RAP2A (Uncharacterized protein) in Gallus gallus [E1BQI2]

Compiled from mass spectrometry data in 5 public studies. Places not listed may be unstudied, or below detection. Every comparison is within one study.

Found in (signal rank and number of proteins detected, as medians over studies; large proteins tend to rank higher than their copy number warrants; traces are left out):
- brain  #1000 of 6300 (1 study)
- chondrogenic micromass culture  #1300 of 5900 (1 study)
- embryonic fibroblasts  #1100 of 2300 (1 study)
- DT40 cells  #1900 of 4100 (1 study)

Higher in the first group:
- chondrogenic micromass cultures from chicken embryonic limb bud chondroprogenitor cells; day 15 vs day 1 of chondrogenic culture: 1.8x (n=3)
- chondrogenic micromass cultures from chicken embryonic limb bud chondroprogenitor cells; day 6 vs day 1 of chondrogenic culture: 1.6x (n=3)

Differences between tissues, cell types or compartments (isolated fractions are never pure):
- Gallus gallus embryo cells; migrasomes (collagen) vs cell body: 2.5x higher (n=3)
- Gallus gallus embryo cells; migrasomes (trypsin) vs cell body: 2.1x higher (n=2)